Salmo salar LOC106580678, RNA-binding protein FUS-like isoform X1

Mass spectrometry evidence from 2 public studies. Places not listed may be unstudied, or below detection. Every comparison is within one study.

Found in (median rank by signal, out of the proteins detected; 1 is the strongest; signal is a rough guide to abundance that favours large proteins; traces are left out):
* pituitary gland [#350 of 9400 (1 study)]
* cerebellum [#470 of 9300 (1 study)]
* telencephalon [#840 of 9700 (1 study)]
* optic tectum [#930 of 9400 (1 study)]
* medulla oblongata [#1400 of 9100 (1 study)]
* skin mucus [#580 of 860 (1 study)]